**TG 18:0_44:6**

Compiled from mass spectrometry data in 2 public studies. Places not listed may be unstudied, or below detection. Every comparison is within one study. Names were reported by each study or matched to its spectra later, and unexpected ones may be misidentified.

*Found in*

- liver tumor (Mus musculus): 1 study

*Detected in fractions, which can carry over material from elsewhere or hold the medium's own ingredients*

- SH-SY5Y cells, endolysosomes (Homo sapiens): 1 study

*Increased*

- high fat diet vs control diet, both PBS injected [liver of adult male C57BL/6N mice]: 7.4x (n=4)
- tumor vs adjacent liver, high fat diet with diethylnitrosamine [hepatocellular carcinoma tumor tissue of adult male C57BL/6N mice vs liver of adult male C57BL/6N mice]: 6.1x (n=4)